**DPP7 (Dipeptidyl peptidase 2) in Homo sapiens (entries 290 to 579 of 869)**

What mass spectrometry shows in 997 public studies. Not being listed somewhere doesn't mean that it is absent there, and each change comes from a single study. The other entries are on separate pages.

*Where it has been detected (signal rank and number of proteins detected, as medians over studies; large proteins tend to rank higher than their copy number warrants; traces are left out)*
• LNCaP AI cells  rank 2100 of 6700 (1 study)
• ABC-1 cells  rank 1500 of 3300 (1 study)
• dental pulp stem cells  rank 1700 of 4400 (1 study)
• fibroblasts  rank 1900 of 5700 (4 studies, 1200 to 4100)
• CD8+ T cells  rank 1300 of 2600 (3 studies, 310 to 2000)
• U251 cells  rank 2100 of 6600 (2 studies, 1200 to 3000)
• thyroid  rank 1100 of 1900 (3 studies, 460 to 1300)
• occipital artery  rank 1700 of 4200 (1 study)
• MEL202 R625G-DEG cells  rank 2300 of 7900 (1 study)
• kidney tubular epithelial cells  rank 2500 of 9200 (1 study)
• HFF-1 cells (Homo sapiens with Monkeypox virus)  rank 1400 of 3000 (1 study)
• MNT-1 cells  rank 2000 of 5800 (2 studies, 1200 to 2800)
• T2 cells  rank 1800 of 4700 (1 study)
• stem cell-derived cardiomyocyte aggregates  rank 1600 of 4000 (1 study)
• B cells  rank 1400 of 2900 (3 studies, 890 to 3100)
• temporal artery  rank 1700 of 4200 (1 study)
• limbal epithelial stem cells  rank 1700 of 4100 (1 study)
• low-grade serous ovarian cancer cells  rank 1500 of 3400 (1 study)
• hepatic stellate cells  rank 2100 of 6400 (1 study)
• heart  rank 1600 of 3500 (4 studies, 1200 to 1800)
• MRC-5 cells  rank 1600 of 3600 (2 studies, 850 to 2300)
• spleen  rank 1500 of 3200 (1 study)
• lung airway cells  rank 1000 of 1500 (1 study)
• DKFZ-BT40 cells  rank 2000 of 5600 (1 study)
• visceral adipose tissue  rank 1200 of 2000 (2 studies, 1000 to 1400)
• LS1034 cells  rank 2400 of 7900 (1 study)
• U-87 MG cells  rank 2300 of 7400 (3 studies, 1100 to 2700)
• mural thrombus  rank 1100 of 1700 (1 study)
• infrarenal aorta  rank 1300 of 2300 (1 study)
• DAOY cells  rank 2300 of 7000 (1 study)
• medulloblastoma tumor  rank 2500 of 8300 (1 study)
• foreskin fibroblasts  rank 1500 of 3000 (3 studies, 1400 to 1700)
• proximal tubular epithelial cells  rank 2200 of 6400 (1 study)
• MCF-7 cells  rank 2100 of 5900 (23 studies, middle half 1600 to 2600)
• synovial membrane  rank 2300 of 7000 (1 study)
• BT-474 cells  rank 2100 of 5800 (4 studies, 1600 to 2800)
• MUTZ-3 cells  rank 1800 of 4200 (1 study)
• surgical drain fluid  rank 1100 of 1700 (1 study)
• platelets  rank 1600 of 3500 (5 studies, 1200 to 1900)
• testis  rank 2100 of 5700 (1 study)
• MCF10A cells  rank 2300 of 6800 (6 studies, 450 to 3900)
• hippocampal graft (Homo sapiens with Mus musculus)  rank 2400 of 7600 (1 study)
• OCI-AML3 cells  rank 1800 of 4300 (3 studies, 1300 to 2500)
• medulloblastoma  rank 2400 of 7700 (2 studies, 2400 to 2500)
• podocytes  rank 1400 of 2400 (1 study)
• valve interstitial cells  rank 2400 of 7600 (1 study)
• dermal microvascular endothelial cells  rank 2300 of 6700 (2 studies, 1800 to 2800)
• HT-1080 cells  rank 2500 of 8200 (3 studies, 1900 to 3500)
• gingival crevicular fluid (Homo sapiens with microbial community)  rank 1400 of 2500 (1 study)
• CA1 region of hippocampus  rank 2000 of 5300 (1 study)
• umbilical cord blood  rank 1300 of 2200 (1 study)
• carotid atherosclerotic plaque  rank 1900 of 4400 (1 study)
• gingival fibroblasts (Homo sapiens with Human alphaherpesvirus 1)  rank 2000 of 5200 (1 study)
• ascending colon  rank 1300 of 2300 (1 study)
• hepatocyte spheroids  rank 1600 of 3200 (3 studies, 1500 to 1900)
• astrocytes  rank 2000 of 4800 (2 studies, 1200 to 2700)
• iPSC-derived astrocytes (Homo sapiens with JC polyomavirus)  rank 2500 of 7600 (1 study)
• LS180 cells  rank 3000 of 11000 (1 study)
• colorectal adenoma  rank 2100 of 5200 (2 studies, 2000 to 2100)
• skin organoid epidermis  rank 2400 of 7100 (1 study)
• carotid artery  rank 1300 of 2200 (1 study)
• HEL92.1.7 cells  rank 2200 of 5800 (1 study)
• blood platelets  rank 1600 of 3200 (3 studies, 1200 to 1600)
• naive B cells  rank 1600 of 3300 (2 studies, 670 to 2600)
• SK-MEL-28 cells  rank 2400 of 7000 (2 studies, 1800 to 3000)
• cardiac microtissue  rank 1700 of 3300 (1 study)
• SK-N-SH cells  rank 1700 of 3300 (1 study)
• LGG275 astrocytoma cells  rank 2100 of 5300 (1 study)
• H1299 cells  rank 2500 of 7300 (3 studies, 1200 to 4600)
• UMRC-2 cells  rank 1400 of 2400 (1 study)
• cytotrophoblast progenitor cells  rank 1600 of 2900 (1 study)
• MCF7-TR cells  rank 1600 of 3100 (1 study)
• hepatocytes  rank 1700 of 3500 (7 studies, 880 to 1900)
• patient-derived glioblastoma cells  rank 1900 of 4100 (1 study)
• right atrium  rank 2100 of 5200 (2 studies, 980 to 3300)
• HFF-1 cells (Homo sapiens with Human betaherpesvirus 5)  rank 2100 of 5100 (1 study)
• colon submucosa/wall  rank 1600 of 3000 (1 study)
• hippocampus  rank 2000 of 4800 (3 studies, 1900 to 2700)
• PL-21 cells  rank 2200 of 5700 (1 study)
• conventional CD4+ T cells  rank 1600 of 3000 (1 study)
• neural progenitor cells  rank 2200 of 5700 (1 study)
• dermal lymphatic endothelial cells  rank 2000 of 4600 (1 study)
• mesenchymal stem cells  rank 2100 of 4800 (4 studies, 1200 to 4000)
• QH cells  rank 1800 of 3500 (1 study)
• myotubes  rank 2100 of 4800 (1 study)
• RMG-1 cells  rank 1500 of 2500 (1 study)
• iPSC-derived cardioids  rank 2000 of 4600 (1 study)
• fibroblastic foci  rank 1400 of 2000 (2 studies, 910 to 1800)
• HFF-1 cells  rank 2200 of 5400 (3 studies, 1500 to 2400)
• amnion  rank 1400 of 2100 (1 study)
• MDA-MB-435 cells  rank 1400 of 2000 (1 study)
• HPAC cells  rank 2400 of 6100 (1 study)
• metastatic pancreatic ductal adenocarcinoma tumor  rank 2500 of 7000 (1 study)
• telencephalic organoids  rank 2300 of 5900 (1 study)
• HCT-15 cells  rank 2300 of 5900 (2 studies, 1300 to 3400)
• cancer cell lines  rank 2500 of 6600 (1 study)
• meninges  rank 1700 of 3100 (1 study)
• esophagus  rank 2300 of 5800 (3 studies, 1800 to 3200)
• SW1710 cells  rank 1600 of 2500 (1 study)
• BT-20 cells  rank 2400 of 6000 (2 studies, 1700 to 3100)
• myoblasts (Homo sapiens with Zika virus)  rank 1800 of 3300 (1 study)
• SK-N-SH cells (Homo sapiens with Japanese encephalitis virus)  rank 1700 of 3200 (1 study)
• OMM2.3 cells  rank 1800 of 3300 (1 study)
• iPSC-derived myoblasts  rank 2400 of 5700 (1 study)
• RCC4 cells  rank 2500 of 6300 (1 study)
• regulatory T cells  rank 1700 of 3100 (1 study)
• myoblasts  rank 1800 of 3400 (1 study)
• SK-N-SH cells (Homo sapiens with West Nile virus)  rank 1800 of 3200 (1 study)
• right atrial appendage  rank 2000 of 3900 (1 study)
• SW480 cells  rank 2600 of 6900 (7 studies, 920 to 3600)
• NBL-S cells  rank 2000 of 3900 (1 study)
• motor cortex  rank 1800 of 3000 (1 study)
• HFFF2 cells (Homo sapiens with Human betaherpesvirus 5)  rank 2600 of 6800 (1 study)
• iPSC-derived cardiomyocytes  rank 2200 of 4600 (6 studies, 1100 to 5300)
• UT-7 cells  rank 2400 of 5900 (1 study)
• skeletal muscle  rank 1800 of 3200 (3 studies, 1400 to 2800)
• T47D cells  rank 2100 of 4200 (8 studies, middle half 1200 to 2300)
• entorhinal cortex  rank 2200 of 4800 (1 study)
• EA.hy926 cells  rank 2900 of 7900 (2 studies, 1300 to 4400)
• head and neck squamous cell carcinoma tumor  rank 3100 of 9200 (1 study)
• low-grade serous ovarian carcinoma cell lines  rank 2400 of 5500 (1 study)
• neurons  rank 2500 of 5800 (1 study)
• pancreatic cancer cell lines  rank 1900 of 3500 (1 study)
• internal thoracic artery endothelial cells  rank 1800 of 3000 (1 study)
• prefrontal cortex  rank 2300 of 5100 (2 studies, 750 to 3900)
• RS4;11 cells  rank 2500 of 5800 (1 study)
• DLD-1 cells  rank 2700 of 6600 (5 studies, 2400 to 4700)
• intestine  rank 1700 of 2600 (1 study)
• jejunal enterocytes  rank 2600 of 6200 (1 study)
• SNU-387 cells  rank 2600 of 6300 (2 studies, 900 to 4300)
• lymphoma cell lines  rank 3200 of 9100 (1 study)
• PNT1A cells  rank 2400 of 5300 (1 study)
• meibomian gland carcinoma cells  rank 2000 of 3800 (1 study)
• pericytes  rank 2700 of 6500 (1 study)
• ovarian carcinoma  rank 2200 of 4400 (1 study)
• ileum  rank 2000 of 3500 (1 study)
• pancreatic duct-like organoids  rank 2400 of 5200 (2 studies, 1300 to 3500)
• thrombus  rank 1600 of 2300 (1 study)
• NT2-D1 cells  rank 2400 of 5000 (1 study)
• HCT116 cells  rank 2600 of 6000 (23 studies, middle half 2200 to 3100)
• Tig120 fibroblasts  rank 2000 of 3500 (1 study)
• EBC-1 cells  rank 2900 of 7100 (1 study)
• iPSC-derived dopaminergic neurons  rank 3200 of 8800 (1 study)
• Caco-2 cells (Homo sapiens with Severe acute respiratory syndrome coronavirus 2)  rank 2500 of 5200 (3 studies, 2300 to 3800)
• ALL-SIL cells  rank 2000 of 3300 (1 study)
• HBLAK cells  rank 1700 of 2400 (1 study)
• SK-N-BE(2) cells (Homo sapiens with Human alphaherpesvirus 3)  rank 2600 of 5600 (1 study)
• MRC-5 cells (Homo sapiens with Simian adenovirus Y25 with Severe acute respiratory syndrome coronavirus 2)  rank 2600 of 5900 (1 study)
• MDA-MB-415 cells  rank 2200 of 4000 (1 study)
• colon goblet cells  rank 2800 of 6800 (1 study)
• OVSAHO cells  rank 2400 of 5000 (1 study)
• U1 cells (Homo sapiens with Human immunodeficiency virus 1)  rank 2800 of 6400 (1 study)
• MKL-1 cells (Homo sapiens with Merkel cell polyomavirus)  rank 2200 of 3900 (1 study)
• brain organoids (Homo sapiens with Oropouche virus)  rank 2500 of 5200 (1 study)
• MFM223 and MDA-MB-231 cells  rank 2900 of 6900 (1 study)
• K562 cells  rank 2800 of 6500 (18 studies, middle half 2200 to 3500)
• prostate cancer cells  rank 3200 of 8400 (2 studies, 1800 to 4600)
• thymus  rank 1900 of 3100 (1 study)
• double-positive cells  rank 2600 of 5800 (1 study)
• pericytes (Homo sapiens with Human immunodeficiency virus 1 with Severe acute respiratory syndrome coronavirus 2)  rank 2800 of 6500 (1 study)
• colon organoids  rank 2400 of 4500 (2 studies, 1500 to 3200)
• urinary bladder  rank 2400 of 4600 (1 study)
• endometrium  rank 2200 of 4000 (1 study)
• mesangial cells  rank 2900 of 6800 (1 study)
• pericytes (Homo sapiens with Severe acute respiratory syndrome coronavirus 2)  rank 2900 of 6500 (1 study)
• AGS cells  rank 2600 of 5300 (3 studies, 2400 to 3200)
• pancreatic ductal adenocarcinoma xenograft (Homo sapiens with Mus musculus)  rank 1900 of 2800 (1 study)
• iPSC-derived neural cells  rank 3300 of 8300 (1 study)
• NIH:OVCAR-3 cells  rank 2500 of 4900 (1 study)
• bone marrow stromal stem cells  rank 2200 of 3700 (1 study)
• low-density neutrophils  rank 2000 of 3200 (1 study)
• liver spheroids  rank 2800 of 5900 (1 study)
• A549 cells  rank 3100 of 7300 (18 studies, middle half 2700 to 3400)
• perirhinal cortex  rank 2500 of 4900 (1 study)
• tonsil  rank 2200 of 3600 (2 studies, 1100 to 3200)
• A673 cells  rank 2800 of 5900 (2 studies, 2400 to 3200)
• 2-cell embryo  rank 2800 of 6100 (1 study)
• iPSC-derived midbrain progenitor cells  rank 3000 of 6700 (1 study)
• HFFF-TERT fibroblasts (Homo sapiens with Human betaherpesvirus 5)  rank 3100 of 7000 (2 studies, 2500 to 3700)
• SW620 cells  rank 3000 of 6800 (3 studies, 2500 to 3700)
• SET-2 cells  rank 2800 of 5900 (1 study)
• K029A cells  rank 3000 of 6600 (1 study)
• brain microvascular endothelial cells  rank 2600 of 4900 (5 studies, 1400 to 4100)
• cholangiocytes  rank 3200 of 7500 (1 study)
• nasal mucosa  rank 2300 of 4000 (1 study)
• OKF6/TERT1 cells  rank 2400 of 4100 (1 study)
• HAP1 cells  rank 3100 of 7100 (11 studies, middle half 2600 to 3500)
• aortic smooth muscle cells  rank 2700 of 5300 (1 study)
• NB4 cells  rank 2900 of 6000 (1 study)
• NALM-6 cells  rank 3400 of 8100 (1 study)
• OVCAR-3 cells  rank 3500 of 8700 (2 studies, 2800 to 4200)
• BJ-5ta cells  rank 3000 of 6400 (1 study)
• PSN1 cells  rank 3600 of 8900 (1 study)
• A549 cells (Homo sapiens with Influenza A virus)  rank 3500 of 8800 (2 studies, 2700 to 4400)
• muscle-tendon tissue  rank 2100 of 3000 (1 study)
• OCI-AML2 cells  rank 3000 of 6100 (1 study)
• diffuse intrinsic pontine glioma cells  rank 2200 of 3300 (1 study)
• SeAx cells  rank 2200 of 3500 (1 study)
• OE19 cells  rank 2200 of 3200 (1 study)
• SH-SY5Y cells  rank 3300 of 7500 (11 studies, middle half 1900 to 3800)
• HT-29 cells  rank 3500 of 8300 (4 studies, 2400 to 4200)
• NCI-H929 cells  rank 3600 of 8500 (1 study)
• OPM-2 cells  rank 3500 of 8100 (1 study)
• iPSC-derived cardiac cells  rank 3200 of 6800 (1 study)
• A549 cells (Homo sapiens with Simian adenovirus Y25 with Severe acute respiratory syndrome coronavirus 2)  rank 3100 of 6400 (1 study)
• temporal cortex  rank 2700 of 4800 (2 studies)
• MDA-MB-231 cells  rank 3200 of 6400 (11 studies, middle half 2500 to 4400)
• tumor  rank 3100 of 6200 (1 study)
• AsPC-1 cells  rank 2700 of 4600 (2 studies, 1600 to 3800)
• PC-3 cells  rank 3300 of 6900 (5 studies, 1700 to 3600)
• femoral artery  rank 2400 of 3600 (1 study)
• 1BR3-hTERT cells  rank 3400 of 7400 (1 study)
• WaGa cells (Homo sapiens with Merkel cell polyomavirus)  rank 2600 of 4200 (1 study)
• induced neurons  rank 3500 of 7800 (2 studies, 2900 to 4200)
• occipital cortex  rank 2500 of 3800 (1 study)
• SUM159PT cells  rank 3000 of 5600 (5 studies, 2600 to 3600)
• SK-MEL-2 cells  rank 3300 of 6600 (1 study)
• bile duct  rank 2800 of 4600 (1 study)
• soleus muscle  rank 2800 of 4700 (2 studies, 2200 to 3400)
• NCI-H1568 cells  rank 3500 of 7200 (1 study)
• urothelial cells  rank 3500 of 7500 (1 study)
• KM12C cells  rank 3400 of 6800 (1 study)
• mammary epithelial and breast cancer cell lines  rank 2700 of 4300 (1 study)
• urothelial cells (Homo sapiens with BK polyomavirus)  rank 3600 of 7500 (1 study)
• SW1990 cells  rank 3500 of 7000 (1 study)
• Jurkat cells  rank 3400 of 6800 (5 studies, 2400 to 4000)
• SK-N-SH cells (Homo sapiens with Severe acute respiratory syndrome coronavirus 2)  rank 2800 of 4600 (1 study)
• bronchial epithelial cells  rank 2800 of 4600 (2 studies, 2300 to 3400)
• CaOV3 cells  rank 3000 of 5000 (1 study)
• Burkitt lymphoma tumor  rank 2900 of 4900 (1 study)
• SW1463 cells  rank 3900 of 8600 (1 study)
• luminal progenitor cells  rank 3300 of 5800 (1 study)
• JJN-3 cells  rank 3900 of 8400 (1 study)
• bone marrow mesenchymal stem cells  rank 2700 of 4000 (1 study)
• Calu-3 cells (Homo sapiens with Severe acute respiratory syndrome coronavirus 2)  rank 3700 of 7400 (3 studies, 3200 to 4900)
• OVCAR-8 cells  rank 3500 of 6300 (2 studies, 2900 to 4000)
• H441 cells  rank 3800 of 7700 (2 studies, 3400 to 4300)
• MIA PaCa-2 cells  rank 3400 of 6100 (5 studies, 2500 to 4800)
• MDA-MB-468 cells  rank 3600 of 6700 (3 studies, 3400 to 3800)
• transplanted colon organoids  rank 3600 of 6700 (1 study)
• SK-N-BE(2)-C cells  rank 3000 of 4700 (1 study)
• N/TERT-1 keratinocytes  rank 3700 of 6900 (1 study)
• Calu-3 cells  rank 3800 of 7400 (2 studies, 3000 to 4700)
• LS174T cells  rank 3400 of 6000 (1 study)
• oral squamous cell carcinoma  rank 3000 of 4600 (1 study)
• RKO cells  rank 3800 of 7300 (3 studies, 3300 to 4700)
• U2OS cells  rank 3900 of 7400 (9 studies, middle half 3200 to 4200)
• A375 cells  rank 3600 of 6500 (8 studies, middle half 3200 to 4500)
• Ishikawa cells  rank 3300 of 5400 (2 studies, 2600 to 4000)
• BT-549 cells  rank 3500 of 5900 (2 studies, 3000 to 4000)
• MOLT-4 cells  rank 3600 of 6100 (1 study)
• GSC456 glioblastoma stem cells  rank 3800 of 7000 (1 study)
• bronchial epithelial cells (Homo sapiens with Severe acute respiratory syndrome-related coronavirus)  rank 3400 of 5400 (1 study)
• KM12SM cells  rank 3800 of 6700 (1 study)
• KYSE-270 cells  rank 4300 of 8300 (1 study)
• H4 cells  rank 3400 of 5100 (1 study)
• MelJuSo cells  rank 3800 of 6700 (1 study)
• A549 cells (Homo sapiens with Human adenovirus C serotype 5)  rank 3500 of 5600 (1 study)
• fibroblasts (Homo sapiens with Murine respirovirus)  rank 4000 of 7300 (1 study)
• tumor pericytes  rank 3500 of 5600 (1 study)
• pleura  rank 3500 of 5500 (1 study)
• OE33 cells  rank 3500 of 5500 (1 study)
• DU145 cells  rank 3700 of 6000 (1 study)
• HFFF-TERT fibroblasts (Homo sapiens with human cytomegalovirus)  rank 4100 of 7300 (1 study)
• germinal vesicle oocytes  rank 3800 of 6000 (1 study)
• Huh7 cells  rank 4300 of 7800 (6 studies, 2500 to 5700)
• iPSC-derived neurons  rank 4400 of 8100 (3 studies, 3100 to 5400)
• D283 Med cells  rank 4800 of 9600 (1 study)
• bronchial epithelial cells (Homo sapiens with Severe acute respiratory syndrome coronavirus 2)  rank 3600 of 5400 (1 study)
• KCNR cells  rank 4700 of 8700 (1 study)
• HaCaT cells  rank 4800 of 9000 (2 studies, 4200 to 5400)
• JeKo-1 cells  rank 3800 of 5500 (1 study)
• PEO1 cells  rank 4100 of 6300 (1 study)
• LM2 cells  rank 4300 of 7100 (1 study)
• SK-MEL-147 cells  rank 4600 of 8000 (1 study)
• iPSC-derived neuronal cells  rank 4500 of 7600 (1 study)
• induced pluripotent stem cells  rank 4600 of 8000 (3 studies, 4500 to 5200)
• blastocyst  rank 4000 of 5800 (1 study)
• osteoblasts  rank 4400 of 7100 (1 study)
• HCCLM3 cells  rank 4100 of 5800 (1 study)
• GP2d cells  rank 4200 of 6200 (1 study)
• NCI-H292 cells  rank 4100 of 6000 (1 study)
• hESC-derived organoids  rank 4600 of 7200 (1 study)
• MD55A3 cells  rank 4700 of 7700 (1 study)
• cultured breast cell line  rank 4600 of 6900 (1 study)
• HMy2.C1R cells  rank 5000 of 7700 (1 study)
• embryoid bodies  rank 4900 of 7200 (1 study)
• BLM cells  rank 5100 of 7700 (1 study)
• PANC-1 cells  rank 5400 of 8400 (3 studies, 3300 to 5500)
• SU.86.86 cells  rank 5300 of 7900 (1 study)